Title: Subcellular localisation map of human U-2 OS osteosarcoma cell proteins by differential ultracentrifugation (LOPIT-DC) (rows 1–269 of 2962)

Human U-2 OS osteosarcoma cells were gently lysed, and the lysate was separated into a series of fractions by spinning at increasing centrifugal force, so that different organelles pellet at different steps. Each protein's distribution across the fractions was measured with isobaric tags and mass spectrometry. Proteins whose profiles closely matched those of known marker proteins were assigned to that compartment, such as the Golgi, ER, mitochondria, lysosome, nucleus/chromatin, proteasome or ribosome.

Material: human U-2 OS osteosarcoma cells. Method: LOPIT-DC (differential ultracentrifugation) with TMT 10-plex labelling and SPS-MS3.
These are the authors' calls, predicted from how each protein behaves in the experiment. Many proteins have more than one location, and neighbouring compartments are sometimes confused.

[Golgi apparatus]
gene	protein_name	note
B3GAT3	Galactosylgalactosylxylosylprotein 3-beta-glucuronosyltransferase 3	
BPNT2	Golgi-resident adenosine 3',5'-bisphosphate 3'-phosphatase	
C1GALT1C1	C1GALT1-specific chaperone 1	
CANT1	Soluble calcium-activated nucleotidase 1	
CHPF	Chondroitin sulfate synthase 2	
CHST14	Carbohydrate sulfotransferase 14	
CHSY1	Chondroitin sulfate synthase 1	
CSGALNACT2	Chondroitin sulfate N-acetylgalactosaminyltransferase 2	
DIPK2A	Divergent protein kinase domain 2A	
ENTPD6	Ectonucleoside triphosphate diphosphohydrolase 6	
EXTL2	Exostosin-like 2	UniProt's location: endoplasmic reticulum and secreted
FAM20B	Glycosaminoglycan xylosylkinase	
FUT8	Alpha-(1,6)-fucosyltransferase	
GALNT1	Polypeptide N-acetylgalactosaminyltransferase 1	
GALNT16	Polypeptide N-acetylgalactosaminyltransferase 16	
GALNT2	Polypeptide N-acetylgalactosaminyltransferase 2	
GALNT7	N-acetylgalactosaminyltransferase 7	
GLCE	D-glucuronyl C5-epimerase	
GLG1	Golgi apparatus protein 1	
GOLGA5	Golgin subfamily A member 5	
GOLIM4	Golgi integral membrane protein 4	
GOLM1	Golgi membrane protein 1	
GOLM2	Protein GOLM2	
GOSR1	Golgi SNAP receptor complex member 1	
HS2ST1	Heparan sulfate 2-O-sulfotransferase 1	
MAN1A1	Mannosyl-oligosaccharide 1,2-alpha-mannosidase IA	
MAN1A2	Mannosyl-oligosaccharide 1,2-alpha-mannosidase IB	
MAN1B1	Endoplasmic reticulum mannosyl-oligosaccharide 1,2-alpha-mannosidase	UniProt's location: endoplasmic reticulum
MAN2A1	Alpha-mannosidase 2	
MGAT1	Alpha-1,3-mannosyl-glycoprotein 2-beta-N-acetylglucosaminyltransferase	
MGAT2	Alpha-1,6-mannosyl-glycoprotein 2-beta-N-acetylglucosaminyltransferase	
MGAT5	Alpha-1,6-mannosylglycoprotein 6-beta-N-acetylglucosaminyltransferase A	
NDST1	Bifunctional heparan sulfate N-deacetylase/N-sulfotransferase 1	
PGAP4	GPI-N-acetylgalactosamine transferase PGAP4	
SFT2D3	Vesicle transport protein SFT2C	
SLC35B2	Adenosine 3'-phospho 5'-phosphosulfate transporter 1	
SLC35E1	Solute carrier family 35 member E1	
TM9SF1	Transmembrane 9 superfamily member 1	UniProt's location: lysosome and cytoplasmic vesicle
TM9SF3	Transmembrane 9 superfamily member 3	
TM9SF4	Transmembrane 9 superfamily member 4	
TMEM165	Putative divalent cation/proton antiporter TMEM165	
TPST1	Protein-tyrosine sulfotransferase 1	
TPST2	Protein-tyrosine sulfotransferase 2	
UXS1	UDP-glucuronic acid decarboxylase 1	
YIPF4	Protein YIPF4	

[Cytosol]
gene_name	name	note
AACS	Acetoacetyl-CoA synthetase	
AAMDC	Mth938 domain-containing protein	
AARS1	Alanine--tRNA ligase, cytoplasmic	
AASDHPPT	L-aminoadipate-semialdehyde dehydrogenase-phosphopantetheinyl transferase	
ABHD14B	Putative protein-lysine deacylase ABHD14B	
ACAT2	Acetyl-CoA acetyltransferase, cytosolic	
ACBD7	Acyl-CoA-binding domain-containing protein 7	
ACO1	Cytoplasmic aconitate hydratase	
ACOT7	Cytosolic acyl coenzyme A thioester hydrolase	
ACSS2	Acetyl-coenzyme A synthetase, cytoplasmic	
ACY1	Aminoacylase-1	
ADA	Adenosine deaminase	
ADH5	Alcohol dehydrogenase class-3	
ADI1	Acireductone dioxygenase	
ADK	Adenosine kinase	
ADSL	Adenylosuccinate lyase	
ADSS2	Adenylosuccinate synthetase isozyme 2	
AHCY	Adenosylhomocysteinase	
AK1	Adenylate kinase isoenzyme 1	
AKR1A1	Aldo-keto reductase family 1 member A1	
AKR1B1	Aldo-keto reductase family 1 member B1	
AKR1C3	Aldo-keto reductase family 1 member C3	
AKT1	RAC-alpha serine/threonine-protein kinase	
ALAD	Delta-aminolevulinic acid dehydratase	
ANP32A	Acidic leucine-rich nuclear phosphoprotein 32 family member A	
ANP32E	Acidic leucine-rich nuclear phosphoprotein 32 family member E	
ANXA1	Annexin A1	
ANXA3	Annexin A3	
ANXA4	Annexin A4	UniProt's location: zymogen granule membrane
ANXA5	Annexin A5	
APEH	Acylamino-acid-releasing enzyme	
APIP	Methylthioribulose-1-phosphate dehydratase	
APRT	Adenine phosphoribosyltransferase	
ARHGDIA	Rho GDP-dissociation inhibitor 1	
ARIH2	E3 ubiquitin-protein ligase ARIH2	
ARMT1	Damage-control phosphatase ARMT1	
ASL	Argininosuccinate lyase	
ASNS	Asparagine synthetase [glutamine-hydrolyzing]	
ATE1	Arginyl-tRNA--protein transferase 1	
ATIC	Bifunctional purine biosynthesis protein ATIC	
BCAT1	Branched-chain-amino-acid aminotransferase, cytosolic	
BDH2	Dehydrogenase/reductase SDR family member 6	
BLVRB	Flavin reductase (NADPH)	
C11orf54	Ester hydrolase C11orf54	
C5orf22	UPF0489 protein C5orf22	
CA2	Carbonic anhydrase 2	
CALB2	Calretinin	UniProt's location: synapse and cell projection
CAPG	Macrophage-capping protein	
CAPN1	Calpain-1 catalytic subunit	
CARHSP1	Calcium-regulated heat-stable protein 1	
CASP3	Caspase-3	
CASP6	Caspase-6	
CCDC117	Coiled-coil domain-containing protein 117	
CCDC91	Coiled-coil domain-containing protein 91	UniProt's location: membrane and Golgi
CCS	Copper chaperone for superoxide dismutase	
CDC37	Hsp90 co-chaperone Cdc37	
CDC37L1	Hsp90 co-chaperone Cdc37-like 1	
CDK6	Cyclin-dependent kinase 6	
CERT1	Ceramide transfer protein	
CHAC2	Glutathione-specific gamma-glutamylcyclotransferase 2	
CHORDC1	Cysteine and histidine-rich domain-containing protein 1	
CHRAC1	Chromatin accessibility complex protein 1	UniProt's location: nucleus
CHURC1	Protein Churchill	
CIAPIN1	Anamorsin	
CKB	Creatine kinase B-type	
CLNS1A	Methylosome subunit pICln	
CMBL	Carboxymethylenebutenolidase homolog	
CMPK1	UMP-CMP kinase	
CNDP2	Cytosolic non-specific dipeptidase	
CPNE1	Copine-1	
CPPED1	Serine/threonine-protein phosphatase CPPED1	
CRABP2	Cellular retinoic acid-binding protein 2	
CRK	Adapter molecule crk	
CSE1L	Exportin-2	
CTPS1	CTP synthase 1	
CZIB	CXXC motif containing zinc binding protein	
DCK	Deoxycytidine kinase	UniProt's location: nucleus
DCPS	m7GpppX diphosphatase	
DCTD	Deoxycytidylate deaminase	
DCTPP1	dCTP pyrophosphatase 1	
DDI2	Protein DDI1 homolog 2	
DFFA	DNA fragmentation factor subunit alpha	
DHFR	Dihydrofolate reductase	
DNPH1	5-hydroxymethyl-dUMP N-hydrolase	
DOHH	Deoxyhypusine hydroxylase	
DPP3	Dipeptidyl peptidase 3	
EEF2K	Eukaryotic elongation factor 2 kinase	
EIF4EBP1	Eukaryotic translation initiation factor 4E-binding protein 1	
EML2	Echinoderm microtubule-associated protein-like 2	
ENO1	Alpha-enolase	
ENO2	Gamma-enolase	
ENO3	Beta-enolase	
ENOPH1	Enolase-phosphatase E1	
ESD	S-formylglutathione hydrolase	
FABP5	Fatty acid-binding protein 5	
FAH	Fumarylacetoacetase	
FBXO22	F-box only protein 22	
FGF1	Fibroblast growth factor 1	
FHL3	Four and a half LIM domains protein 3	
FNTA	Protein farnesyltransferase/geranylgeranyltransferase type-1 subunit alpha	
FTO	Alpha-ketoglutarate-dependent dioxygenase FTO	
GALE	UDP-glucose 4-epimerase	
GALK1	Galactokinase	
GALT	Galactose-1-phosphate uridylyltransferase	
GART	Trifunctional purine biosynthetic protein adenosine-3	
GBE1	1,4-alpha-glucan-branching enzyme	
GBP1	Guanylate-binding protein 1	
GCLC	Glutamate--cysteine ligase catalytic subunit	
GCLM	Glutamate--cysteine ligase regulatory subunit	
GDI1	Rab GDP dissociation inhibitor alpha	
GFUS	GDP-L-fucose synthase	
GGCT	Gamma-glutamylcyclotransferase	
GINS1	DNA replication complex GINS protein PSF1	UniProt's location: nucleus and chromosome
GINS2	DNA replication complex GINS protein PSF2	UniProt's location: nucleus and chromosome
GINS3	DNA replication complex GINS protein PSF3	UniProt's location: nucleus and chromosome
GINS4	DNA replication complex GINS protein SLD5	
GLMN	Glomulin	
GLO1	Lactoylglutathione lyase	
GLOD4	Glyoxalase domain-containing protein 4	UniProt's location: mitochondrion
GLRX	Glutaredoxin-1	
GLRX3	Glutaredoxin-3	
GMDS	GDP-mannose 4,6 dehydratase	
GMPPB	Mannose-1-phosphate guanylyltransferase catalytic subunit beta	
GNE	Bifunctional UDP-N-acetylglucosamine 2-epimerase/N-acetylmannosamine kinase	
GNPDA1	Glucosamine-6-phosphate deaminase 1	
GNPDA2	Glucosamine-6-phosphate deaminase 2	
GON7	EKC/KEOPS complex subunit GON7	UniProt's location: nucleus
GOT1	Aspartate aminotransferase, cytoplasmic	
GPI	Glucose-6-phosphate isomerase	
GSPT1	Eukaryotic peptide chain release factor GTP-binding subunit ERF3A	
GSS	Glutathione synthetase	
GSTM3	Glutathione S-transferase Mu 3	
GSTO1	Glutathione S-transferase omega-1	
GSTP1	Glutathione S-transferase P	
GSTT1	Glutathione S-transferase theta-1	
GTF2A2	Transcription initiation factor IIA subunit 2	UniProt's location: nucleus
HAT1	Histone acetyltransferase type B catalytic subunit	
HDHD2	Haloacid dehalogenase-like hydrolase domain-containing protein 2	
HEBP2	Heme-binding protein 2	
HINT1	Adenosine 5'-monophosphoramidase HINT1	
HMBS	Porphobilinogen deaminase	
HMGCS1	Hydroxymethylglutaryl-CoA synthase, cytoplasmic	
HNMT	Histamine N-methyltransferase	
HPRT1	Hypoxanthine-guanine phosphoribosyltransferase	
HSF1	Heat shock factor protein 1	
HSP90AA1	Heat shock protein HSP 90-alpha	
HSP90AB1	Heat shock protein HSP 90-beta	
HSP90AB4P	Putative heat shock protein HSP 90-beta 4	
HSPA4	Heat shock 70 kDa protein 4	
HSPH1	Heat shock protein 105 kDa	
IDH1	Isocitrate dehydrogenase [NADP] cytoplasmic	
IFT27	Intraflagellar transport protein 27 homolog	
IL18	Interleukin-18	
IMPA1	Inositol monophosphatase 1	
IMUP	Immortalization up-regulated protein	UniProt's location: nucleus
IPO11	Importin-11	
IPO9	Importin-9	
IRGQ	Immunity-related GTPase family Q protein	
ITPA	Inosine triphosphate pyrophosphatase	
JMJD6	Bifunctional arginine demethylase and lysyl-hydroxylase JMJD6	
JPT1	Jupiter microtubule associated homolog 1	
L3HYPDH	Trans-3-hydroxy-L-proline dehydratase	
LCMT1	Leucine carboxyl methyltransferase 1	
LDHA	L-lactate dehydrogenase A chain	
LDHB	L-lactate dehydrogenase B chain	
LGALSL	Galectin-related protein	
LTA4H	Leukotriene A-4 hydrolase	
LZIC	Protein LZIC	
MAPKAPK3	MAP kinase-activated protein kinase 3	
MAT2A	S-adenosylmethionine synthase isoform type-2	
MBLAC1	Metallo-beta-lactamase domain-containing protein 1	
MCMBP	Mini-chromosome maintenance complex-binding protein	UniProt's location: nucleus
MDH1	Malate dehydrogenase, cytoplasmic	
MDP1	Magnesium-dependent phosphatase 1	
MINDY3	Ubiquitin carboxyl-terminal hydrolase MINDY-3	UniProt's location: nucleus
MOCS2	Molybdopterin synthase catalytic subunit	
MPI	Mannose-6-phosphate isomerase	
MRI1	Methylthioribose-1-phosphate isomerase	
MT2A	Metallothionein-2	
MTAP	S-methyl-5'-thioadenosine phosphorylase	
MTPN	Myotrophin	
MTR	Methionine synthase	
MVD	Diphosphomevalonate decarboxylase	
MYG1	MYG1 exonuclease	UniProt's location: nucleus and nucleoplasm
NAE1	NEDD8-activating enzyme E1 regulatory subunit	UniProt's location: cell membrane
NAGK	N-acetyl-D-glucosamine kinase	
NAMPT	Nicotinamide phosphoribosyltransferase	
NANP	N-acylneuraminate-9-phosphatase	
NANS	N-acetylneuraminate-9-phosphate synthase	
NAP1L4	Nucleosome assembly protein 1-like 4	
NASP	Nuclear autoantigenic sperm protein	
NAT1	Arylamine N-acetyltransferase 1	
NDRG2	Protein NDRG2	
NDRG3	Protein NDRG3	
NFKBIB	NF-kappa-B inhibitor beta	
NHLRC2	NHL repeat-containing protein 2	
NNMT	Nicotinamide N-methyltransferase	
NPEPPS	Puromycin-sensitive aminopeptidase	
NQO1	NAD(P)H dehydrogenase [quinone] 1	
NRBP1	Nuclear receptor-binding protein	
NRDC	Nardilysin	UniProt's location: mitochondrion and cell projection
NT5C	5'(3')-deoxyribonucleotidase, cytosolic type	
NT5DC1	5'-nucleotidase domain-containing protein 1	
NTAN1	Protein N-terminal asparagine amidohydrolase	
NTAQ1	Protein N-terminal glutamine amidohydrolase	
NUDC	Nuclear migration protein nudC	
NUDCD2	NudC domain-containing protein 2	
NUDT1	Oxidized purine nucleoside triphosphate hydrolase	
NUDT10	Diphosphoinositol polyphosphate phosphohydrolase 3-alpha	
NUDT11	Diphosphoinositol polyphosphate phosphohydrolase 3-beta	
NUDT15	Nucleotide triphosphate diphosphatase NUDT15	
NUDT2	Bis(5'-nucleosyl)-tetraphosphatase [asymmetrical]	
NUDT3	Diphosphoinositol polyphosphate phosphohydrolase 1	
NUDT5	ADP-sugar pyrophosphatase	UniProt's location: nucleus
NXN	Nucleoredoxin	
OGA	Protein O-GlcNAcase	
OGFOD1	Prolyl 3-hydroxylase OGFOD1	
OGFR	Opioid growth factor receptor	
OLA1	Obg-like ATPase 1	
OSBPL1A	Oxysterol-binding protein-related protein 1	UniProt's location: late endosome
OSGEP	tRNA N6-adenosine threonylcarbamoyltransferase	
OTUB1	Ubiquitin thioesterase OTUB1	
OTULIN	Ubiquitin thioesterase otulin	
PABIR1	PPP2R1A-PPP2R2A-interacting phosphatase regulator 1	

Most assignments match textbook locations: Golgi glycosyltransferases and sulfation enzymes, lysosomal hydrolases such as HEXB and cathepsin L, respiratory-chain and mitochondrial tRNA synthetase proteins, and peroxisomal beta-oxidation and PEX proteins. Because assignment rests on how a protein co-sediments with markers, some proteins are placed with large particles they travel with rather than where they act, for example AGO2 and FKBP3 with ribosomes. Nuclear-replication proteins such as GINS3 and NASP being assigned to the cytosol likely reflects a soluble pool released during fractionation.